## Ribosome biogenesis regulatory protein homolog (Rrs1), Mus musculus

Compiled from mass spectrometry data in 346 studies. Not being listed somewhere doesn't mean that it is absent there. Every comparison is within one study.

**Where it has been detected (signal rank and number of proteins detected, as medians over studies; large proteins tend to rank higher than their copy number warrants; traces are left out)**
E0771 cells [no. 600 of 6000 (1 study)]
BMA3.1A7 cells [no. 590 of 5500 (1 study)]
hepatoma cells [no. 750 of 8600 (1 study)]
J774A.1 cells [no. 640 of 5900 (1 study)]
Neuro-2a cells [no. 740 of 5200 (4 studies, 650 to 780)]
pluripotent stem cells [no. 880 of 7000 (1 study)]
activated CD4+ T cells [no. 830 of 4600 (2 studies, 740 to 920)]
CGR8 cells [no. 970 of 6000 (1 study)]
LM3 cells [no. 950 of 5800 (1 study)]
IMG microglial cells [no. 1100 of 7700 (2 studies, 960 to 1300)]
lymph node T cells [no. 1100 of 7000 (1 study)]
gastruloids [no. 920 of 5000 (1 study)]
mast cells [no. 1100 of 6600 (1 study)]
anterior presomitic mesoderm [no. 1200 of 7500 (1 study)]
head [no. 1000 of 5800 (1 study)]
embryonic stem cells [no. 960 of 4900 (26 studies, middle half 620 to 1200)]
activated B cells [no. 1200 of 7800 (2 studies, 920 to 1500)]
somites [no. 1200 of 7500 (1 study)]
posterior presomitic mesoderm [no. 1200 of 7400 (1 study)]
fetal liver HSPCs [no. 860 of 3800 (1 study)]
MEF cells [no. 1000 of 5100 (1 study)]
colon (Mus musculus with Citrobacter rodentium) [no. 1000 of 4700 (1 study)]
CD8+ T cells [no. 1200 of 6500 (14 studies, middle half 900 to 1600)]
spermatogonia [no. 1200 of 5900 (2 studies, 740 to 1600)]
embryo [no. 1200 of 5700 (1 study)]
RAW264.7 cells [no. 1100 of 5100 (4 studies, 670 to 1300)]
BV-2 cells [no. 1200 of 6100 (4 studies, 910 to 2300)]
small cell lung cancer cells [no. 1200 of 5700 (1 study)]
B16-F10 cells [no. 1400 of 7400 (1 study)]
fibroblasts [no. 1300 of 6400 (2 studies, 1100 to 1600)]
preCFU-E bone marrow progenitors [no. 1100 of 4400 (1 study)]
primary myoblasts [no. 1200 of 5000 (2 studies, 840 to 1500)]
LLC cells [no. 1200 of 5500 (1 study)]
mIMCD-3 cells [no. 1200 of 5100 (2 studies, 1100 to 1400)]
NIH-3T3 cells [no. 1200 of 4900 (7 studies, 940 to 1900)]
blastocyst [no. 1200 of 4400 (3 studies, 1200 to 1700)]
Hoxb8-FL cells [no. 940 of 2600 (1 study)]
immortalized macrophages [no. 1300 of 4900 (1 study)]
Ba/F3 cells [no. 1300 of 4900 (3 studies, 1200 to 1400)]
blood progenitor cells [no. 1700 of 8300 (1 study)]
Th17 cells [no. 1300 of 4600 (2 studies, 860 to 1700)]
pancreatic cancer cells [no. 1600 of 7100 (1 study)]
neuroblastoma tumor [no. 1800 of 8200 (2 studies, 950 to 2600)]
thymus [no. 1700 of 7900 (2 studies, 1100 to 2300)]
NSC-34 cells [no. 1600 of 6300 (1 study)]
retinal progenitor cells [no. 1400 of 4700 (1 study)]
MutuDC cells [no. 1600 of 6400 (1 study)]
T-cell blasts [no. 1300 of 4100 (1 study)]
cytotoxic T cells [no. 1700 of 6600 (5 studies, 1600 to 2200)]
Th2 cells [no. 1700 of 7200 (2 studies, 960 to 2500)]
pancreatic cancer organoids [no. 1500 of 5100 (1 study)]
Hepa 1-6 cells [no. 1600 of 6100 (2 studies, 1100 to 2100)]
Pfa1 embryonic fibroblasts [no. 920 of 1900 (1 study)]
kidney medullary cells [no. 1400 of 4200 (1 study)]
embryonic fibroblasts [no. 1500 of 5000 (23 studies, middle half 1200 to 2200)]
colon epithelium (Mus musculus with Citrobacter rodentium) [no. 1700 of 6300 (1 study)]
Pfa1 cells [no. 1400 of 4100 (1 study)]
Hoxb8 progenitor cells [no. 1500 of 4800 (1 study)]
B16 cells [no. 1600 of 5600 (1 study)]
spinal cord stem cell cultures [no. 1500 of 4900 (1 study)]
preMegE bone marrow progenitors [no. 1400 of 4200 (1 study)]
CLU177 cells [no. 1400 of 4100 (1 study)]
MH22a cells [no. 1800 of 6300 (1 study)]
neocortex [no. 1700 of 5100 (1 study)]
hematopoietic progenitor cells [no. 1900 of 6600 (1 study)]
intestinal epithelial cells [no. 2000 of 7300 (1 study)]
lung tumor-derived cells [no. 1000 of 1800 (1 study)]
tenocytes [no. 1900 of 6200 (1 study)]
macrophages [no. 1800 of 5500 (2 studies, 1400 to 2200)]
CD4+ T cells [no. 2000 of 7100 (6 studies, 1400 to 3800)]
MIN6 cells [no. 2200 of 8300 (1 study)]
induced regulatory T cells [no. 1500 of 3800 (1 study)]
intestinal organoids [no. 1800 of 5300 (2 studies, 1500 to 2100)]
muscle stem cells [no. 1900 of 5900 (2 studies, 1500 to 2300)]
lung adenocarcinoma cells [no. 1900 of 5500 (1 study)]
AML12 cells [no. 1900 of 5800 (2 studies, 1600 to 2200)]
immortalized bone marrow-derived macrophages [no. 1700 of 4400 (5 studies, 770 to 2100)]
mammary tumor cells [no. 1300 of 2800 (2 studies, 990 to 1700)]
CT26 cells [no. 1200 of 2100 (1 study)]
muscle satellite cells [no. 1300 of 2700 (1 study)]
pre-B cells [no. 1400 of 3000 (2 studies, 1100 to 1800)]
spinal cord neural stem cells [no. 2000 of 5400 (1 study)]
neural stem cells [no. 1700 of 4000 (3 studies, 1700 to 1800)]
pancreatic epithelial cells [no. 2000 of 5400 (1 study)]
spermatocytes [no. 2300 of 7000 (1 study)]
naive CD8+ T cells [no. 1900 of 4700 (2 studies, 1600 to 2100)]
bEnd.3 cells [no. 2000 of 5300 (2 studies, 1400 to 2600)]
C2C12 cells [no. 2100 of 6100 (2 studies, 1900 to 2300)]
T cells [no. 2200 of 6100 (3 studies, 1400 to 2500)]
Y1 cells [no. 1600 of 3400 (1 study)]
embryonic cerebral cortex [no. 2200 of 6200 (2 studies, 1800 to 2600)]
embryo head [no. 2500 of 7400 (1 study)]
NCU10K cells [no. 1800 of 3600 (1 study)]
RIL-175 cells [no. 1300 of 1900 (1 study)]
cancer-associated fibroblasts [no. 2300 of 5500 (1 study)]
cardiac outflow tract [no. 2400 of 6200 (1 study)]
marginal zone B cells [no. 2100 of 4900 (1 study)]
splenic marginal zone B cells [no. 2200 of 4900 (1 study)]
glomerulus [no. 2700 of 7400 (2 studies, 1800 to 3500)]
Paneth cells [no. 2100 of 4600 (1 study)]
Paneth cells (Mus musculus with Salmonella enterica) [no. 2100 of 4600 (1 study)]
intestinal crypts [no. 1900 of 3800 (2 studies, 1800 to 2100)]
cortical neurons [no. 2400 of 5800 (6 studies, 1700 to 2900)]
paw skin [no. 2700 of 6900 (2 studies, 2300 to 3000)]
Hoxb8-derived macrophages [no. 2300 of 5100 (2 studies, 2200 to 2500)]
naive CD4+ T cells [no. 2100 of 4200 (2 studies)]
N9 microglia [no. 2600 of 6300 (1 study)]
pancreas [no. 2800 of 7400 (2 studies, 2200 to 3500)]
spleen B cells [no. 2500 of 5900 (2 studies, 2100 to 3000)]
spleen [no. 3000 of 8100 (7 studies, 1300 to 4200)]
small intestine epithelium [no. 2200 of 4200 (2 studies, 2000 to 2300)]
bone marrow inflammatory monocytes [no. 2700 of 6700 (1 study)]
osteoclasts [no. 2000 of 3400 (1 study)]
AML cells [no. 2600 of 5600 (1 study)]
hepatocytes [no. 2900 of 6600 (3 studies, 790 to 3500)]
activated splenocytes [no. 2500 of 5000 (1 study)]
granulosa cells [no. 2000 of 3200 (1 study)]
inhibitory forebrain neurons [no. 2200 of 3800 (1 study)]
ML-1 cells [no. 3100 of 7000 (1 study)]
natural killer cells [no. 2500 of 4600 (2 studies, 2000 to 2900)]
γδT17 cells [no. 2900 of 6100 (1 study)]
visceral adipose tissue [no. 3400 of 8700 (1 study)]
GT1-7 cells [no. 2400 of 4200 (1 study)]
colon epithelial cells [no. 3100 of 6800 (3 studies, 1500 to 3500)]
splenic red pulp macrophages [no. 3000 of 6400 (1 study)]
peritoneal macrophages [no. 3200 of 6800 (1 study)]
B cells [no. 3000 of 6000 (3 studies, 1400 to 3400)]
striatum [no. 3700 of 8800 (1 study)]
astrocytes [no. 3300 of 6800 (2 studies, 2500 to 4100)]
jejunum [no. 3300 of 6700 (2 studies, 2500 to 4100)]
heart [no. 3100 of 6000 (2 studies, 2300 to 3900)]
lineage-negative bone marrow cells [no. 2600 of 4000 (1 study)]
cortical neurons (Mus musculus with West Nile virus) [no. 2900 of 4800 (1 study)]
forebrain excitatory neurons [no. 2800 of 4700 (1 study)]
intestine [no. 3700 of 7800 (2 studies, 3600 to 3700)]
subcutaneous adipose tissue [no. 3900 of 8700 (1 study)]
spinal cord macrophages [no. 3900 of 8400 (1 study)]
lung tumor [no. 3200 of 5500 (1 study)]
dorsal root ganglion [no. 4000 of 8800 (2 studies, 3400 to 4700)]
liver [no. 3400 of 6200 (33 studies, middle half 2900 to 3900)]
ovary [no. 3600 of 6900 (2 studies, 3300 to 4000)]
bone marrow pro/pre-B cells [no. 2800 of 4200 (1 study)]
bone marrow-derived macrophages [no. 3500 of 6300 (5 studies, 2000 to 3900)]
calvarial osteoblasts [no. 3100 of 4800 (1 study)]
cortical GFP-negative cells [no. 3000 of 4700 (1 study)]
bone marrow monocytes [no. 2900 of 4200 (1 study)]
retina [no. 3400 of 5800 (3 studies, 1300 to 3900)]
femur [no. 3600 of 6200 (1 study)]
round spermatids [no. 3800 of 7000 (1 study)]
primary neurons [no. 4400 of 9200 (1 study)]
peritoneal exudate cells [no. 3100 of 4700 (1 study)]
kidney tubules [no. 3600 of 6100 (2 studies, 2800 to 4400)]
iKras PDAC cells [no. 3300 of 5100 (1 study)]
pericytes [no. 3300 of 5000 (1 study)]
pancreatic islets [no. 4000 of 7000 (2 studies, 3800 to 4100)]
cerebral cortex [no. 3600 of 5700 (2 studies, 1300 to 6000)]
small intestine [no. 4000 of 6900 (1 study)]
forearm bone [no. 3900 of 6400 (1 study)]
cortical astrocytes [no. 3900 of 6500 (1 study)]
microglia [no. 4000 of 6600 (4 studies, 680 to 4300)]
hippocampal neurons [no. 4400 of 8000 (1 study)]
kidney [no. 4400 of 7900 (5 studies, 3700 to 5100)]
skin fibroblasts [no. 3600 of 5400 (1 study)]
testis [no. 4800 of 8900 (2 studies, 4400 to 5200)]
gonadal white adipocytes [no. 4500 of 7600 (1 study)]
glomeruli [no. 5100 of 9700 (1 study)]
colon [no. 4800 of 8800 (3 studies, 3500 to 5100)]
pelvis [no. 4100 of 6100 (1 study)]
stomach [no. 4700 of 8000 (2 studies, 4400 to 5100)]
brain [no. 4900 of 7800 (7 studies, 3200 to 5900)]
lung fibroblasts [no. 4600 of 7100 (1 study)]
cultured microglia [no. 4800 of 7000 (1 study)]
skeletal muscle [no. 5000 of 7500 (2 studies, 4100 to 5900)]
thoracic aorta [no. 5200 of 7900 (1 study)]
lung [no. 5300 of 8200 (4 studies, 3400 to 6100)]
forebrain [no. 5200 of 7600 (1 study)]
thalamus [no. 5600 of 8800 (1 study)]
kidney glomerulus [no. 5900 of 8800 (1 study)]

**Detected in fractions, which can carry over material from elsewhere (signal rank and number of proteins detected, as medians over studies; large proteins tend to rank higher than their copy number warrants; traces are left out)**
pluripotent stem cells, chromatin [no. 110 of 5600 (1 study)]
embryonic stem cells, nucleus [no. 180 of 4900 (2 studies, 120 to 240)]
embryonic stem cells, chromatin [no. 190 of 3400 (6 studies, 98 to 570)]
embryonic stem cells, mitotic chromosomes [no. 200 of 3100 (1 study)]
leptotene/zygotene spermatocytes, chromatin [no. 240 of 1700 (1 study)]
Neuro-2a cells, insoluble fraction [no. 160 of 800 (1 study)]
embryonic stem cells, acid-extracted histones [no. 220 of 1200 (1 study)]
iKras PDAC cells, RNA-bound proteins (OOPS interface) [no. 340 of 2200 (1 study)]
forebrain excitatory neurons, nucleus [no. 390 of 2100 (1 study)]
early differentiated embryonic stem cells, chromatin [no. 620 of 4200 (1 study)]
liver, pericentric heterochromatin [no. 510 of 2100 (1 study)]
embryonic fibroblasts, chromatin gradient fraction 2 [no. 510 of 1900 (1 study)]
epiblast stem cells, chromatin [no. 820 of 4000 (1 study)]
C2C12 cells, nucleus [no. 1100 of 5800 (1 study)]
small intestinal epithelial cells, membranes [no. 1100 of 6400 (1 study)]
mesothelial cells, membranes [no. 1200 of 6000 (1 study)]
stem cells, chromatin [no. 1000 of 4600 (1 study)]
hepatic stellate cells, membranes [no. 1000 of 3900 (1 study)]
bone marrow, membranes [no. 2500 of 8500 (1 study)]

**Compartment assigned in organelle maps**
nucleus [RAW264.7 cells]
nucleus, non-chromatin [E14TG2a cells]

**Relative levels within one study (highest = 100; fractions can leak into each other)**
blastocyst 100, morula 46, 8-cell embryo 40, 4-cell embryo 16, down to late 2-cell embryo 9
BV-2 cells 100, microglia 33, cultured microglia 11
paw skin 100, dorsal root ganglion 91, dorsal spinal cord 36
fractions of neural stem cells: nucleus 100, whole 50, cytosol 28
fractions of 4T1 cells: 2800 g pellet 100, small extracellular vesicles 73, large extracellular vesicles 47, blebbisomes 22

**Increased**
mouse oocytes and preimplantation embryos; 8-cell embryo vs 4-cell embryo: 2.4× (n=3)
primary B cells from mouse lymph nodes, activated in culture; LPS + IL-4 stimulation vs naive: 5.3× (n=3)
primary B cells from mouse lymph nodes; activated vs naive: 3.3× (n=3)
CD19+ B cells sorted from lymph nodes of adult C57BL/6 mice; LPS and IL-4 (24 h) vs naive: 2.6× (n=3)
B cells purified from lymph nodes of adult C57BL/6 mice; anti-CD40 + IL-4 (40 h) vs naive: 2× (n=3)
B cells purified from lymph nodes of adult C57BL/6 mice; anti-IgM (40 h) vs naive: 1.7× (n=3)
B cells purified from lymph nodes of adult C57BL/6 mice; anti-IgM + anti-CD40 (40 h) vs naive: 2.3× (n=3)
B cells purified from lymph nodes of adult C57BL/6 mice; anti-IgM + anti-CD40 + IL-4 (40 h) vs naive: 2.2× (n=3)
B cells purified from lymph nodes of adult C57BL/6 mice; anti-IgM + IL-4 (40 h) vs naive: 2× (n=3)
subcellular fractions of mouse Ba/F3 cells expressing FLT3-ITD in the juxtamembrane domain; midostaurin (100 nM, 24 h) vs untreated: 2× (n=3)
blastocysts from C57BL/6J female x PWK/PhJ male mice, cultured in vitro from 8-cell embryos vs full-grown oocytes of C57BL/6J female mice; blastocyst vs full-grown oocyte: quantified only in Blastocyst (n=2)
Ly6C-high CD11b-low monocytes (homeostatic osteoclast precursors) sorted from bone marrow of mice; chronic inflammation vs control, in CD11b-low precursors: 2× (n=4)
sorted CD45-intermediate B220-intermediate IgM-negative pro- and pre-B cell precursors from bone marrow of mice; leukemia with heterozygous mutant IL7R vs control pro/pre-B cells: 2× (n=3)
sorted CD45-intermediate B220-intermediate IgM-negative pro- and pre-B cell precursors from bone marrow of mice; leukemia with homozygous mutant IL7R vs control pro/pre-B cells: 2.4× (n=3)
primary CD4+ T cells from mice transduced with an empty vector; CD3/CD28 activation for 24 h vs non-stimulated, empty vector: 1.8× (n=4)
primary CD4+ T cells from mice transduced with an empty vector; CD3/CD28 activation for 48 h vs non-stimulated, empty vector: 1.7× (n=4)
activated CD8+ T cells from mice; NAE1 knockout vs wild type: 2× (n=4)
CD8+ T cells from wild-type mice; CD3/CD28 stimulation for 48 h vs not stimulated, Foxk1 knockout: 1.9× (n=4)
EpCAM+ colonic epithelial cells sorted from distal colon of C57BL/6 mice; wild-type C. rodentium-attached cells (6 dpi) vs uninfected: 1.5× (n=3)
EpCAM+ colonic epithelial cells sorted from distal colon of C57BL/6 mice; CRM12 C. rodentium-attached cells (6 dpi) vs uninfected: 2× (n=3)
mouse embryonic fibroblasts and early iPSC colonies during reprogramming with Yamanaka factors; CYLD-deficient vs wild-type, day 3 of reprogramming: 1.6× (n=3)
mouse embryonic fibroblasts and early iPSC colonies during reprogramming with Yamanaka factors; CYLD-deficient vs wild-type, day 4 of reprogramming: 1.7× (n=3)
intestinal epithelial cells isolated from the colon of mice; wild-type Citrobacter rodentium infection vs uninfected: 2.1× (n=2)
liver of mice; liver-specific Lonp1 knockout vs wild type: 2.4× (n=3)
naive CD4+ T cells purified from spleens of mice; 24 h activation with anti-CD3/CD28 vs resting, young mice: 4.4× (n=3)
sciatic nerve of 4-week-old male mice; spared nerve injury vs sham surgery, 14 days after: 1.6× (n=6)

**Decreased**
splenic follicular B cells from mice, sorted and activated in culture with anti-IgM and IL-4 for 24 h; Myc knockout vs control: 1.8× (n=3)
primary B cells from mouse lymph nodes, activated in culture; rapamycin vs no rapamycin, both with anti-IgM + anti-CD40 + IL-4: 1.6× (n=3)
brain of C57BL/6J mice; 4 weeks vs 1 week of age: 1.5× (n=9)
EpCAM+ colonic epithelial cells sorted from distal colon of C57BL/6 mice; C. rodentium-attached vs non-attached cells, wild-type infection at 6 dpi: 2× (n=3)
EpCAM+ colonic epithelial cells sorted from distal colon of C57BL/6 mice; C. rodentium-attached vs non-attached cells, CRM12 infection at 6 dpi: 1.5× (n=3)
cultured dorsal root ganglion explants of adult wild-type mice; oxaliplatin (50 uM, 48 h) vs vehicle: 2.5× (n=4)
cultured dorsal root ganglion explants of adult wild-type mice; oxaliplatin (25 uM, 48 h) vs vehicle: 2× (n=4)
mouse E14 embryonic stem cells cultured without feeders; hypoxia (2% O2, 7 days) vs normoxia (20% O2): 1.5× (n=2)
mouse H2.35 liver epithelial cells; 10 µM remdesivir vs infected DMSO control: 1.5× (n=3)
neutrophils differentiated from mouse Hoxb8 cells for 4 days vs mouse Hoxb8 cell-derived progenitors, before differentiation; day 4 neutrophils vs day 0 progenitors, control cells: quantified only in d0 control (n=3)
ileum of mice; treated vs untreated: quantified only in ileum untreated (n=8)
mini-gut organoids grown from mouse Lgr5+ intestinal stem cells in Matrigel; differentiated enterocyte-like state (Wnt inhibition with IWP-2) vs crypt-like state (Wnt stimulation with CHIR99021): 5.8× (n=3)
mini-gut organoids grown in Matrigel from mouse Lgr5+ intestinal stem cells; differentiated (Wnt inhibition, IWP-2) vs crypt-like (Wnt stimulation, CHIR99021): 6× (n=3)
kidney of C57BL/6J mice; 4 weeks vs 1 week of age: 1.6× (n=10)
quiescent primary lung fibroblasts from mice, grown to confluence in culture; 450 mOsm/l medium vs 350 mOsm/l control, both at 37 °C: 1.8× (n=2)
quiescent primary lung fibroblasts from mice, grown to confluence in culture; 32 °C vs 37 °C, both in 350 mOsm/l medium: 1.8× (n=2)
mouse macrophages in culture; Neisseria OMVs (50 µg/mL, 24 h) vs PBS: 1.9× (n=3)
macrophages differentiated in culture from mouse Hoxb8 progenitors with M-CSF; LPS (100 ng/ml, 24 h) vs untrained: 1.7× (n=4)
macrophages differentiated in culture from mouse Hoxb8 progenitors with M-CSF; poly(I:C) (10 µg/ml, 24 h) vs untrained: 1.9× (n=4)
polysome fraction from neocortex of CD-1 mice; E17 vs E15.5: 1.5× (n=3)
mouse NIH-3T3 fibroblasts; valinomycin with oleic acid vs valinomycin alone: 5.7× (n=3)
primary hepatocytes isolated from liver of adult male C57BL/6NTac mice and 2D-cultured vs liver of adult male C57BL/6NTac mice; 24 h 2D culture of primary hepatocytes vs whole liver: 3.4× (n=8)
microvesicles isolated from culture medium of mouse RAW 264.7 macrophages; Mycobacterium abscessus infection vs uninfected: 1.5× (n=3)
subcutaneous white adipose tissue of male C57BL/6J mice; cold (5 °C) vs thermoneutral (30 °C), 3 weeks: quantified only in sWAT thermoneutral (n=5)

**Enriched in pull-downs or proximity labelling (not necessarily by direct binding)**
affinity pull-downs from cultured mouse cells; FUS pull-down vs control pull-down: 5.2× (n=4)
EU-RNA click-chemistry pull-downs from mouse embryonic stem cells; EU-labelled vs no-EU control, 0 h of NANOG degradation: quantified only in EU 0 h (n=3)
EU-RNA click-chemistry pull-downs from mouse embryonic stem cells; EU-labelled vs no-EU control, 2 h of NANOG degradation: quantified only in EU 2 h (n=3)
EU-RNA click-chemistry pull-downs from mouse embryonic stem cells; EU-labelled vs no-EU control, 6 h of NANOG degradation: 25× (n=3)
streptavidin pull-downs of biotinylated proteins from S-phase synchronized mouse NIH3T3 cells; POLE3-TurboID pull-down vs control: 18× (n=2)
streptavidin pull-downs of biotinylated proteins from S-phase synchronized mouse NIH3T3 cells; POLE4-TurboID pull-down vs control: 9.5× (n=2)
anti-EED pull-downs from mouse trophoblast stem cells; EED pull-down from wild-type vs Eed knockout cells: 62× (n=3)

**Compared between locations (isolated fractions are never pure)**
Mus musculus; brain capillary fraction vs whole brain lysate: 2.1× higher (n=4)
Mus musculus; dorsal spinal cord vs dorsal root ganglia: 2.4× lower (n=6)
Mus musculus; kidney vs brain: 1.3× higher (n=2)
Mus musculus nuclear extract; kidney vs liver, ZT4: 1.8× lower (n=3)
Mus musculus; liver vs brain: 1.6× higher (n=2)
Mus musculus nuclear extract; lung vs liver, ZT7: 3.6× lower (n=3)
mouse neural stem cells; nucleus vs whole cell input: 2× higher (n=4)
mouse neural stem cells; nucleus vs cytosol: 3.1× higher (n=4)
Mus musculus; sorted mast cells vs total peritoneal exudate cells: 2.8× lower (n=6)
Mus musculus; pDC vs cDC1: 1.8× lower (n=4)
Mus musculus; pDC vs cDC2: 1.8× lower (n=4)
Mus musculus T-cell blasts; TIS vs parental cell lysate: 2.8× lower (n=3)
Mus musculus T-cell blasts; exosomes vs parental cell lysate: 2.7× lower (n=3)

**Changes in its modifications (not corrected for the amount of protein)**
S163 phosphorylation (Q9CYH6): Erk1-knockout, Erk2-null mouse embryonic stem cells expressing analogue-sensitive Erk2 Q103A and inducible cRAF-ErT2; 4OHT induction of cRAF-ErT2 (2 h) vs non-induced, both with DMSO: 2.2× higher (n=3)
S56 phosphorylation (Q9CYH6): ULK1/ULK2 double knockout mouse embryonic fibroblasts; HBSS starvation (1 h) vs fed DMEM, in ULK1-re-expressing cells: 1.6× lower (n=5)
S56 phosphorylation (Q9CYH6): quiescent primary lung fibroblasts from mice, grown to confluence in culture; 450 mOsm/l medium vs 350 mOsm/l control, both at 37 °C: 4.1× lower (n=2)
S56 phosphorylation (Q9CYH6): quiescent primary lung fibroblasts from mice, grown to confluence in culture; 32 °C vs 37 °C, both in 350 mOsm/l medium: 6.5× lower (n=2)